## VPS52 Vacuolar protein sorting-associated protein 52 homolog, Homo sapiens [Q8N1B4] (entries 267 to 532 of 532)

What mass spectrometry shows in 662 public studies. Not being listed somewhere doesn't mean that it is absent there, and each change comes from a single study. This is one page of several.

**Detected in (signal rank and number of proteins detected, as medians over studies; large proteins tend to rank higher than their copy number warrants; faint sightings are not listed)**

- Ewing sarcoma cells  no. 3400 of 7300 (1 study)
- HEK293T cells  no. 3200 of 6400 (25 studies, middle half 2600 to 3600)
- WM239A cells  no. 3400 of 7200 (1 study)
- bronchial epithelial cells (Homo sapiens with Severe acute respiratory syndrome-related coronavirus)  no. 3000 of 5400 (1 study)
- Jurkat cells  no. 3300 of 6800 (9 studies, middle half 3200 to 3600)
- T cells  no. 2900 of 5100 (1 study)
- hepatocytes  no. 2700 of 4500 (3 studies, 1600 to 3400)
- Merkel cell carcinoma xenograft tumor (Homo sapiens with Mus musculus)  no. 4200 of 11000 (1 study)
- HEK293T cells (Homo sapiens with Severe acute respiratory syndrome coronavirus 2)  no. 2900 of 5200 (1 study)
- renal proximal tubular epithelial cells  no. 3500 of 7500 (1 study)
- tumor  no. 3200 of 6200 (1 study)
- honeycomb cyst airway  no. 2400 of 3500 (1 study)
- H4 neuroglioma cells  no. 2400 of 3500 (1 study)
- Kasumi-1 cells  no. 2700 of 4500 (3 studies, 2000 to 2800)
- dermal microvascular endothelial cells  no. 3300 of 6700 (2 studies, 2700 to 3900)
- neurons  no. 3100 of 5800 (1 study)
- MOLT-4 cells  no. 3200 of 6100 (1 study)
- HEK293 cells  no. 3500 of 7200 (25 studies, middle half 2900 to 3800)
- MV4-11 cells  no. 3400 of 7000 (4 studies, 1700 to 3800)
- N/TERT keratinocytes  no. 2800 of 4700 (1 study)
- blastocyst  no. 3100 of 5800 (1 study)
- HPAF-II cells  no. 2900 of 4900 (1 study)
- renal proximal tubular epithelial cells (Homo sapiens with BK polyomavirus)  no. 3600 of 7500 (1 study)
- CaOV3 cells  no. 2900 of 5000 (1 study)
- craniopharyngioma  no. 2500 of 3600 (1 study)
- transplanted colon organoids  no. 2800 of 4700 (1 study)
- intestinal organoid monolayers (Homo sapiens with microbial community)  no. 3300 of 6300 (1 study)
- THP-1 cells  no. 3200 of 6100 (8 studies, middle half 2400 to 4100)
- MEG-01 cells  no. 3500 of 7300 (2 studies, 3400 to 3700)
- Huh7 cells (Homo sapiens with SARS coronavirus)  no. 3300 of 6500 (1 study)
- brainstem  no. 2600 of 4000 (1 study)
- synovial membrane  no. 3500 of 7000 (1 study)
- SUM159PT cells  no. 3200 of 6000 (4 studies, 2700 to 4500)
- OECM-1 cells  no. 3400 of 6700 (1 study)
- iPSC-derived dopaminergic neurons  no. 3900 of 8800 (1 study)
- colon organoids  no. 3100 of 5400 (2 studies, 2200 to 3900)
- iPSC-derived astrocytes (Homo sapiens with JC polyomavirus)  no. 3600 of 7600 (1 study)
- urothelial cells (Homo sapiens with BK polyomavirus)  no. 3600 of 7500 (1 study)
- HAP1 cells  no. 3500 of 7100 (8 studies, middle half 2700 to 4300)
- OVCAR-8 cells  no. 3300 of 6300 (2 studies, 2400 to 4300)
- LX-2 cells  no. 3600 of 7300 (2 studies)
- BE(2)-C cells  no. 3600 of 7400 (1 study)
- urothelial cells  no. 3700 of 7500 (1 study)
- CD34+ hematopoietic stem/progenitor cells  no. 3500 of 7000 (1 study)
- neural stem cells  no. 3900 of 8400 (2 studies, 3400 to 4300)
- SW480 cells  no. 3500 of 6900 (7 studies, 3000 to 4300)
- differentiated neural progenitor cells  no. 3300 of 5900 (1 study)
- LNCaP cells  no. 3400 of 6300 (4 studies, 2300 to 4200)
- Ishikawa cells  no. 3100 of 5400 (2 studies, 2400 to 3800)
- LM2 cells  no. 3700 of 7400 (1 study)
- peripheral blood mononuclear cells  no. 3400 of 6300 (3 studies, 3300 to 3800)
- pelvis bone marrow  no. 3200 of 5500 (1 study)
- HepG2 cells  no. 3600 of 7200 (15 studies, middle half 3200 to 4000)
- Capan-2 cells  no. 3000 of 4900 (1 study)
- double-positive cells  no. 3300 of 5800 (1 study)
- Huh7 cells  no. 3700 of 7600 (7 studies, 3000 to 4800)
- U-87 MG cells  no. 3800 of 7900 (2 studies, 3200 to 4500)
- myotubes  no. 3000 of 4800 (1 study)
- intestinal epithelial cell monolayers  no. 3200 of 5500 (1 study)
- cultured breast cell line  no. 3600 of 6900 (1 study)
- keratinocytes  no. 2800 of 4300 (3 studies, 2600 to 3300)
- heart left ventricle  no. 3600 of 6800 (2 studies, 3500 to 3700)
- HFFF-TERT fibroblasts  no. 3600 of 6900 (2 studies, 3400 to 3900)
- enteroids  no. 3500 of 6300 (1 study)
- colorectal tumor  no. 3400 of 6100 (3 studies, 2600 to 4600)
- telencephalic organoids  no. 3400 of 5900 (1 study)
- iPSC-derived neuronal cells  no. 3800 of 7600 (1 study)
- HCCLM3 cells  no. 3400 of 5800 (1 study)
- iPSC-derived astrocytes  no. 3600 of 6900 (3 studies, 1800 to 3700)
- dermal fibroblasts  no. 3400 of 5800 (4 studies, 2600 to 3800)
- OVCAR-3 cells  no. 4100 of 8700 (2 studies, 3300 to 4900)
- CD4+CCR6+ T cells  no. 3100 of 5000 (1 study)
- SK-OV-3 cells  no. 3100 of 4800 (1 study)
- Caco-2 cells (Homo sapiens with Severe acute respiratory syndrome coronavirus 2)  no. 3200 of 5200 (3 studies, 2100 to 3400)
- UM-UC-3 cells  no. 3200 of 5200 (1 study)
- SW1990 cells  no. 3700 of 7000 (1 study)
- skull bone marrow  no. 2900 of 4300 (1 study)
- SNU-C5 cells (Homo sapiens with Escherichia coli)  no. 4300 of 9100 (1 study)
- SK-N-BE(2) cells  no. 3600 of 6600 (2 studies, 3400 to 3800)
- EA.hy926 cells  no. 4000 of 7900 (2 studies, 3400 to 4600)
- cholangiocytes  no. 3900 of 7500 (1 study)
- ovarian tumor  no. 3900 of 7300 (3 studies, 2400 to 4700)
- trophectoderm-like cells  no. 4200 of 8600 (1 study)
- OVSAHO cells  no. 3200 of 5000 (1 study)
- testis  no. 3400 of 5700 (1 study)
- hTERT RPE-1 cells  no. 4000 of 7800 (2 studies, 3900 to 4100)
- GSC456 glioblastoma stem cells  no. 3800 of 7000 (1 study)
- aortic smooth muscle cells  no. 3300 of 5300 (1 study)
- cancer-associated fibroblasts  no. 3700 of 6700 (2 studies, 3600 to 3800)
- HEK293 Flp-In cells  no. 4200 of 8400 (1 study)
- PNT1A cells  no. 3300 of 5300 (1 study)
- Burkitt lymphoma tumor  no. 3200 of 4900 (1 study)
- H460 cells  no. 3700 of 6500 (1 study)
- iPSC-derived endothelial cells  no. 3700 of 6700 (1 study)
- U2OS cells  no. 4000 of 7600 (7 studies, 2700 to 4200)
- QBI-293 cells  no. 3800 of 7000 (1 study)
- HUVEC  no. 4000 of 7500 (4 studies, 2700 to 5000)
- MCF7 and T47D cells  no. 4000 of 7400 (1 study)
- HCT116 cells  no. 3900 of 7000 (14 studies, middle half 3000 to 4200)
- sperm  no. 3300 of 5000 (3 studies, 2100 to 3400)
- lung microvascular endothelial cells  no. 3100 of 4600 (1 study)
- colon mucosa  no. 3300 of 4900 (1 study)
- neutrophils  no. 3300 of 5000 (1 study)
- A-498 cells  no. 4000 of 7400 (1 study)
- neural progenitor cells  no. 3800 of 6500 (2 studies, 3400 to 4100)
- THP-1 macrophages  no. 3500 of 5500 (3 studies, 2700 to 4000)
- articular chondrocytes  no. 4000 of 7200 (1 study)
- cancer cell lines  no. 3800 of 6600 (1 study)
- HEL cells  no. 3500 of 5500 (1 study)
- Ramos cells  no. 3800 of 6700 (2 studies, 3600 to 4100)
- pancreatic stroma  no. 3400 of 5300 (1 study)
- fibroblasts (Homo sapiens with human cytomegalovirus)  no. 3800 of 6600 (1 study)
- hESC-derived organoids  no. 4000 of 7200 (1 study)
- SNU-C5 cells  no. 4200 of 8000 (1 study)
- HPNE cells  no. 3300 of 4900 (1 study)
- urinary bladder  no. 3200 of 4600 (1 study)
- HFFF-TERT fibroblasts (Homo sapiens with human cytomegalovirus)  no. 3600 of 5800 (1 study)
- pelvis  no. 3500 of 5400 (1 study)
- lung adenocarcinoma cells  no. 4000 of 7100 (2 studies, 3700 to 4300)
- myocardium  no. 3700 of 6000 (1 study)
- skin tumor  no. 3800 of 6500 (1 study)
- KURAMOCHI cells  no. 3400 of 5100 (1 study)
- induced pluripotent stem cells  no. 4200 of 7800 (9 studies, middle half 3600 to 4600)
- SK-MEL-2 cells  no. 3900 of 6600 (1 study)
- K029A cells  no. 3900 of 6600 (1 study)
- colorectal cancer organoids  no. 3800 of 6200 (1 study)
- iPSC-derived cardiomyocytes  no. 3800 of 6200 (5 studies, 1500 to 4900)
- DU145 cells  no. 3800 of 6200 (2 studies, 3200 to 4300)
- tonsil  no. 3400 of 5000 (1 study)
- THP-1 macrophages (Homo sapiens with Vaccinia virus)  no. 4100 of 7200 (1 study)
- MIA PaCa-2 cells  no. 4000 of 6800 (5 studies, 3600 to 4200)
- ovarian clear cell carcinoma cells  no. 3800 of 6100 (1 study)
- SW620 cells  no. 4000 of 6800 (3 studies, 3600 to 4200)
- breast  no. 4000 of 6600 (2 studies, 3800 to 4200)
- RCC4 cells  no. 3900 of 6300 (1 study)
- mobilized peripheral blood CD34+ cells  no. 4500 of 8300 (1 study)
- D283 Med cells  no. 4800 of 9600 (1 study)
- endothelial colony forming cells  no. 4500 of 8300 (1 study)
- NCI-H929 cells  no. 4500 of 8500 (1 study)
- embryonic stem cells  no. 4400 of 8100 (4 studies, 3800 to 5300)
- OV81.2 cells  no. 4200 of 7200 (1 study)
- right atrium  no. 3600 of 5200 (1 study)
- A549 cells (Homo sapiens with Simian adenovirus Y25 with Severe acute respiratory syndrome coronavirus 2)  no. 4000 of 6400 (1 study)
- JJN-3 cells  no. 4600 of 8400 (1 study)
- mesangial cells  no. 4100 of 6800 (1 study)
- KM12C cells  no. 4100 of 6800 (1 study)
- A549 cells (Homo sapiens with Human adenovirus C serotype 5)  no. 3800 of 5600 (1 study)
- EGI-1 cells  no. 3800 of 5800 (1 study)
- tumor pericytes  no. 3800 of 5600 (1 study)
- metastatic pancreatic ductal adenocarcinoma tumor  no. 4200 of 7000 (1 study)
- iPSC-derived retinal pigment epithelium  no. 4400 of 7600 (1 study)
- A375R cells  no. 3800 of 5600 (1 study)
- head and neck squamous cell carcinoma tumor  no. 4900 of 9200 (1 study)
- PSN1 cells  no. 4800 of 8900 (1 study)
- SK-N-BE(2) cells (Homo sapiens with Human alphaherpesvirus 3)  no. 3800 of 5600 (1 study)
- GP2d cells  no. 4000 of 6200 (1 study)
- liver metastasis  no. 4300 of 7000 (1 study)
- RC-K8 cells  no. 4600 of 7800 (1 study)
- induced hepatocytes  no. 4000 of 5900 (1 study)
- HFFF2 cells  no. 4300 of 6700 (1 study)
- left ventricle  no. 4300 of 6700 (2 studies, 4200 to 4400)
- leukemic stem/progenitor cells  no. 4600 of 7800 (1 study)
- HUVEC-CS cells  no. 4000 of 5900 (1 study)
- OPM-2 cells  no. 4700 of 8100 (1 study)
- liver endothelial cells  no. 4800 of 8400 (1 study)
- HMy2.C1R cells  no. 4600 of 7700 (1 study)
- LP-1 cells  no. 4800 of 8100 (1 study)
- cultured adipocytes  no. 4100 of 6000 (1 study)
- kidney endothelial cells  no. 4900 of 8500 (1 study)
- aortic endothelial cells  no. 4900 of 8600 (1 study)
- lung endothelial cells  no. 4900 of 8500 (1 study)
- mammary xenograft tumor (Homo sapiens with Mus musculus)  no. 4800 of 8100 (1 study)
- HMC3 cells  no. 4900 of 8200 (1 study)
- PEO1 cells  no. 4300 of 6300 (1 study)
- blood outgrowth endothelial cells  no. 4900 of 8300 (1 study)
- cardiac endothelial cells  no. 5000 of 8400 (1 study)
- KM12SM cells  no. 4500 of 6700 (1 study)
- brain endothelial cells  no. 5100 of 8500 (1 study)
- iPSC-derived cardiac cells  no. 4500 of 6800 (1 study)
- T-ALL cells  no. 4800 of 7500 (1 study)
- iPSC-derived midbrain progenitor cells  no. 4500 of 6700 (1 study)
- HFFF2 cells (Homo sapiens with Human betaherpesvirus 5)  no. 4700 of 6800 (1 study)
- EBC-1 cells  no. 4800 of 7100 (1 study)

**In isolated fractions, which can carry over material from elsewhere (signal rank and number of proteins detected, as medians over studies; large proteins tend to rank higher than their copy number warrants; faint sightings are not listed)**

- angular gyrus, sarkosyl-insoluble fraction  no. 670 of 7500 (1 study)
- HEK293 cells, polysome fractions 9-10  no. 620 of 2900 (1 study)
- angular gyrus, Sarkosyl-soluble fraction  no. 950 of 4000 (1 study)
- iPSC-derived motor neurons, synaptosomes  no. 890 of 3300 (1 study)
- cerebral cortex, synaptoneurosomes  no. 1200 of 5400 (1 study)
- cerebral cortex, microvessels  no. 1700 of 6100 (1 study)
- fibroblasts, organelles (Homo sapiens with Murine respirovirus)  no. 1900 of 6700 (1 study)
- fibroblasts, organelles  no. 2000 of 6700 (1 study)
- glioblastoma cells, mitochondria-associated membranes  no. 2100 of 7500 (1 study)

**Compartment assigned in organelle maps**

- ribosome (UniProt gives Golgi and endosome membrane)  CFBE41o- cells

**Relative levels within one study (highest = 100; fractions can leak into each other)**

- foreskin fibroblasts 100, embryoid bodies 56, induced pluripotent stem cells 43
- HT-29 cells 100, RKO cells 56, induced pluripotent stem cells 49
- foreskin fibroblasts 100, embryoid bodies 45, embryonic stem cells 41
- foreskin fibroblasts 100, embryoid bodies 64, embryonic stem cells 48
- COR-L24 cells 100, TT cells 92, SU.86.86 cells 47, KYSE-270 cells 36
- Hep3B cells 100, HuH-1 cells 92, PLC/PRF/5 cells 92, SNU-387 cells 72, down to HuH-6 cells 42
- AsPC-1 cells 100, PANC-1 cells 68, HPAC cells 61, SW1990 cells 43, down to MIA PaCa-2 cells 25
- Hep3B cells 100, HuH-1 cells 92, PLC/PRF/5 cells 92, SNU-387 cells 71, down to PH5CM-LTb1 cells 38

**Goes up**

- human A549 lung adenocarcinoma cells | dexamethasone (1 µM, 48 h) vs untreated | 4.3× (n=4)
- human Calu-3 cells | SARS-CoV-2 infection (24 h) vs mock | 1.4× (n=3)
- 10-week cortical organoids differentiated from human induced pluripotent stem cells vs human induced pluripotent stem cells (UCLiOO017-A-1 line) | cortical organoids (IDMA medium) vs undifferentiated iPSCs | 5.9× (n=3)
- 10-week cortical organoids differentiated from human induced pluripotent stem cells vs human induced pluripotent stem cells (UCLiOO017-A-1 line) | cortical organoids (BrainPhys medium) vs undifferentiated iPSCs | 4.8× (n=3)
- human HT-1080 cells | PSTK knockout vs wild type | 1.6× (n=5)
- human HT-1080 cells | PSTK knockout vs wild type, both treated with BSO | 1.8× (n=5)
- human hiPSC-derived Ngn2-induced neurons vs human hiPSCs | Ngn2-induced neurons (18 days) vs hiPSCs | 3.2× (n=2)
- H9 human embryonic stem cells differentiating into induced neurons by NGN2 induction | day 4 vs day 0 of neuronal differentiation | 1.6× (n=2)
- H9 human embryonic stem cells differentiating into induced neurons by NGN2 induction | day 6 vs day 0 of neuronal differentiation | 1.6× (n=2)
- H9 human embryonic stem cells differentiating into induced neurons by NGN2 induction | day 8 vs day 0 of neuronal differentiation | 1.8× (n=2)
- H9 human embryonic stem cells differentiating into induced neurons by NGN2 induction | day 10 vs day 0 of neuronal differentiation | 1.9× (n=2)
- H9 human embryonic stem cells differentiating into induced neurons by NGN2 induction | day 12 vs day 0 of neuronal differentiation | 2× (n=2)
- human iPSC-derived cells carrying doxycycline-inducible NGN2, cultured feeder-free | day 7 of neuronal induction vs undifferentiated iPSCs | 1.6× (n=3)
- human iPSC-derived cells carrying doxycycline-inducible NGN2, cultured feeder-free | day 14 of neuronal induction vs undifferentiated iPSCs | 1.6× (n=3)
- human iPSC-derived cardiomyocytes | day 60 vs day 5 of maturation, cTnC D65A mutant | 4.3× (n=3)
- human KOLF2.1J iPSCs differentiated into neurons in culture | day 3 of neuronal differentiation vs undifferentiated iPSCs | 1.7× (n=5)
- human KOLF2.1J iPSCs differentiated into neurons in culture | day 7 of neuronal differentiation vs undifferentiated iPSCs | 1.5× (n=5)
- human KOLF2.1J iPSCs differentiated into neurons in culture | day 10 of neuronal differentiation vs undifferentiated iPSCs | 2.1× (n=5)
- human KOLF2.1J iPSCs differentiated into neurons in culture | day 14 of neuronal differentiation vs undifferentiated iPSCs | 2.4× (n=5); this study has 2 more such comparisons
- human Ff-I01 iPSCs differentiated into hepatocyte-like cells in 2D culture | day 17 of differentiation vs day 0 iPSCs | 1.9× (n=2)
- human Ff-I01 iPSCs differentiated into hepatocyte-like cells in 2D culture | day 21 of differentiation vs day 0 iPSCs | 1.3× (n=3)
- liver tissue from patients with hepatocellular carcinoma | hepatocellular carcinoma tumor vs adjacent non-tumor tissue | 2.2× (n=124)
- human LUHMES cells differentiated towards neurons in culture | day 15 of differentiation vs day 0, wild type | 2.3× (n=3)
- human MCF7 breast cancer cells | long-term estrogen-deprived (LTED) cells in their own estrogen-free medium vs parental cells in normal medium | 1.9× (n=3)
- human MCF7 breast cancer cells | long-term estrogen deprivation vs parental regular medium | 1.8× (n=3)
- human MDA-MB-231 triple-negative breast cancer cells | radioresistant vs parental (radiosensitive) | 2.4× (n=3)
- human PC3 prostate cancer cells vs human RWPE-1 benign prostate epithelial cells | PC3 prostate cancer cells vs benign RWPE-1 cells, both in MEM | 1.9× (n=3)
- human ReNcell neural stem cells differentiated into neurons | day 8 vs day 0 of neuronal induction, 2D culture | 1.4× (n=2)
- human ReNcell neural stem cells differentiated into neurons | day 18 vs day 0 of neuronal induction, 2D culture | 1.5× (n=2)
- human ReNcell neural stem cells differentiated into neurons | day 8 vs day 0 of neuronal induction, 3D culture | 1.4× (n=2)
- human ReNcell neural stem cells differentiated into neurons | day 18 vs day 0 of neuronal induction, 3D culture | 1.5× (n=2)
- human SH-SY5Y neuroblastoma cells | retinoic acid then retinoic acid plus TPA in 10% FBS for 6 days vs undifferentiated | 1.7× (n=3)
- human SH-SY5Y neuroblastoma cells | retinoic acid in 3% FBS for 6 days vs undifferentiated | 2.1× (n=3)
- human SH-SY5Y neuroblastoma cells | retinoic acid then retinoic acid plus TPA in 3% FBS for 6 days vs undifferentiated | 1.7× (n=3)
- human SUM159 breast cancer cells | MZ1-resistant vs parental | 1.5× (n=4)

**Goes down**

- BRAF-inhibitor-resistant human A375R melanoma cells selected with PLX4032 | CR-1-31-B (10 nM, 36 h) vs DMSO | 1.6× (n=4)
- primary B cells isolated from human peripheral blood and cultured | EBV infection (2 days) vs uninfected | 1.3× (n=3)
- primary B cells isolated from human peripheral blood and cultured | EBV infection (4 days) vs uninfected | 1.6× (n=3)
- primary B cells isolated from human peripheral blood and cultured | EBV infection (7 days) vs uninfected | 1.6× (n=3)
- primary B cells isolated from human peripheral blood and cultured | EBV infection (14 days) vs uninfected | 1.6× (n=3)
- primary B cells isolated from human peripheral blood and cultured | EBV infection (28 days) vs uninfected | 1.4× (n=3)
- human HCT116 colon cancer cells | 40 µM berberine vs DMSO control | quantified only in control (n=3, technical repeats)
- human FreeStyle 293-F (HEK293) suspension cells | AAV5 triple transfection (72 h) vs mock transfection | 1.8× (n=3)
- human HT-29 colorectal adenocarcinoma cells | 25 µM mitragynine (24 h) vs DMSO vehicle | quantified only in vehicle control (n=5)
- human Huh7.5 hepatoma cells transduced with lentivirus | Zika virus infection vs mock, in empty-vector control cells | 1.8× (n=4)
- human induced pluripotent stem cells 201B7 vs human dermal fibroblasts HDF1388 in culture | iPSC 201B7 vs parental dermal fibroblasts | 1.6× (n=3)
- human JeKo-1 mantle cell lymphoma cells with CRISPR activation | CTL019 CAR-T cells (3 days) vs no CAR-T cells, non-targeting control | 1.8× (n=3)
- human K029A melanoma cells | chronic BRAF-inhibitor resistant vs parental, both DMSO-treated | 1.4× (n=3)
- chromatin fraction of human U2OS cells | H2O2 (60 min) vs untreated | 4.2× (n=4)

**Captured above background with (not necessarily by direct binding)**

- immunoprecipitates from human chronic lymphocytic leukemia cells vs immunoprecipitates from human B-cell lysates | TCL1A antibody pull-down vs IgG isotype control | quantified only in CLL TCL1A IP (n=3)
- BioID streptavidin pull-downs of BirA*-GR from human Flp-In T-REx 293 cells vs streptavidin pull-downs of BirA* control from human Flp-In T-REx 293 cells | BirA*-GR pull-down vs BirA* alone, both with dexamethasone | quantified only in GR Dex (n=2)
- NeutrAvidin pull-downs of biotinylated proteins from human HEK293T cells expressing mitochondria-targeted BioID2 fusions | active ARL5B (Q70L) bait vs BioID2 alone | 4.7× (n=3)
- anti-FLAG pull-downs from human MDA-MB-231 cells | Flag-UBL3 pull-down vs Flag empty vector | quantified only in Flag-UBL3 (n=3)
- streptavidin pull-downs of biotinylated proteins from human RKO cells expressing TurboID-TRIM52 vs streptavidin pull-downs of biotinylated proteins from human RKO cells expressing TurboID-EGFP | TurboID-TRIM52 pull-down vs TurboID-EGFP pull-down, both untreated | 2.7× (n=3)

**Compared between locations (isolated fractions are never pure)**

- extracellular vesicles isolated by density gradient from postmortem brain tissue of individuals with Alzheimer's disease | density fraction 4 (endo-lysosomal-enriched EVs) vs fraction 1 (plasma membrane-enriched EVs) | 3.1× higher (n=8)
- extracellular vesicles isolated by density gradient from postmortem brain tissue of individuals with Alzheimer's disease | density fraction 8 vs fraction 1 | 2.6× higher (n=5)
- Homo sapiens CD4+ T cells | nucleus vs cytosol, resting cells | 2.6× lower (n=3)
- Homo sapiens CD4+ T cells | membrane/organelle fraction vs cytosol, resting cells | 2.3× lower (n=3)
- Homo sapiens | fibroblasts vs iPSCs | 2.4× higher (n=3)
- Homo sapiens | foreskin fibroblasts vs H9 embryonic stem cells | 2.4× higher (n=3)
- Homo sapiens | foreskin fibroblasts vs HS980 embryonic stem cells | 2× higher (n=3)
- human HEK293T cells expressing cleavable epitope-tagged REEP5 | microsomes vs cell lysate | 1.3× lower (n=3)
- Homo sapiens | HT-29 cells vs iPSCs | 2× higher (n=3)
- Homo sapiens | liver sinusoidal endothelial cells vs hepatocytes | 2.7× higher (n=3)
- laser-microdissected formalin-fixed post-mortem human brain tissue | white matter vs cortex in control brain | 2.9× lower (n=3)